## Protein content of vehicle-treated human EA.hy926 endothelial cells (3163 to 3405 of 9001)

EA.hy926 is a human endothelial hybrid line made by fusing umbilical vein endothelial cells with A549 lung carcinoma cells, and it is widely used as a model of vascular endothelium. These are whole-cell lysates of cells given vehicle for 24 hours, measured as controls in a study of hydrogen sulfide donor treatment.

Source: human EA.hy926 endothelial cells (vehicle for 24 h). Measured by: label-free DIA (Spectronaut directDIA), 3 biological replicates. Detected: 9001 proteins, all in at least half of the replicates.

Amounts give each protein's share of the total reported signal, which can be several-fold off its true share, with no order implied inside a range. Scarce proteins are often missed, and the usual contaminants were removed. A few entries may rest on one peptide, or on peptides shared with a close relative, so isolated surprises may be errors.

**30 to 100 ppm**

  A0A8I5KWQ7 FERM domain-containing protein
  AAGAB
  AAR2
  ACAA1
  ACAD11
  ACTR10
  AGFG1
  AGPAT3
  AGTR1
  AKAP1
  AKAP8
  AKT1
  ALG12
  ALG2
  ALG8
  ALG9
  ANO10
  AP1G2
  AP3S1
  ARFIP1
  ARHGEF12
  ARMC8
  ATAD2
  ATG16L1
  ATP5MJ
  B4DNJ3 1,4-alpha-glucan branching enzyme
  B4DRG0 cDNA FLJ51764, highly similar to Histone deacetylase 1
  BCCIP
  BRAT1
  C15orf38-AP3S2
  CAMK1
  CCDC22
  CD55
  CDC16
  CDC26
  CEP55
  CHCHD2P9/CHCHD2
  CLIC2
  CNPY3
  COG4
  CRELD2
  CSRP2
  CTU1
  CUL4A
  DCAF13
  DCK
  DCP1A
  DCP1B
  DCUN1D1
  DDX31
  DENND3
  DGLUCY
  DHX33
  DIAPH2
  DIPK2A
  DLGAP4
  DNAJB12
  DNAJC1
  DNAJC11
  DNAJC17
  DNAJC5
  DOCK6
  ECM1
  EHBP1L1
  EIF2B3
  EIF4A2
  EIF4G3
  EIPR1
  EML1
  ERGIC2
  EXOC2
  EXOC6B
  EXOG
  EXOSC2
  EXOSC4
  EXOSC5
  EXOSC9
  FADS1
  FANCD2
  FDFT1
  FER
  FHL1
  FLI1
  FOCAD
  FYTTD1
  GCC2
  GINS2
  GIT1
  GLI1
  GOSR1
  GPX4
  GSK3A
  GSK3B
  GTF3C5
  GTPBP10
  HAUS4
  hCG_1783420
  HDGFL3
  HIF1AN
  HIGD1A
  HMGN2
  HOOK3
  HSF1
  HSP90AB3P
  HSPA12B
  ILKAP
  IMPDH1
  INPPL1
  INTS2
  JMJD6
  JUND
  KGD4
  L2HGDH
  LAMB2
  LEO1
  LOC728741
  MAD1L1
  MAK16
  MDC1
  MEAK7
  MED23
  METTL3
  MFSD10
  MICU2
  MINPP1
  MIS12
  MLKL
  MMADHC
  MPHOSPH8
  MRPL23
  MRPL33
  MRPL44
  MRPL53
  MTA3
  MTIF2
  MTMR2
  MUL1
  NAA30
  NACA4P
  NADK2
  NAF1
  NDUFA1
  NDUFB6
  NDUFS4
  NECTIN2
  NENF
  NGDN
  NIBAN1
  NIPBL
  NIT1
  NLRP1
  NOL8
  NOM1
  NOP16
  NOVA2
  NR3C1
  NSD3
  NSMCE1
  NUP37
  PAAF1
  PDCL
  PDLIM1
  PHF23
  PHRF1
  PIH1D1
  PITHD1
  PLAU
  PLEKHG4
  PLPBP
  PLXNA4
  PPFIBP2
  PPWD1
  PRIM1
  PRKAG2
  PTGR1
  PVR
  PYCR1
  RAB22A
  RAB33B
  RAB5B
  RB1
  RCN2
  REPS1
  RPF2
  RPP38
  RPS19BP1
  RRAGC
  RRAS
  RTCA
  RTF2
  SCAF11
  SCAMP1
  SCAMP2
  SDF2
  SEC62
  SELENOT
  SERPINB1
  SF3B5
  SH3BP4
  SHPK
  SIGIRR
  SLC20A1
  SLC4A2
  SMARCD1
  SMG9
  SPAST
  SPC24
  SPEN
  SRGAP1
  SRGAP2
  STAT2
  STEAP3
  STING
  SUDS3
  TBC1D4
  TBK1
  THBD
  TLK2
  TMED2
  TMEM126A
  TNS3
  TOR3A
  TRAF2
  TRIM27
  TRMT2A
  TSNAX
  TSSC4
  TUBGCP2
  UBE3A
  UBR5
  UBR7
  UCKL1
  UHRF2
  UQCC3
  USP25
  VAC14
  VAMP5
  VPS33A
  VPS52
  WDR89
  XRN1
  YKT6
  ZC3H4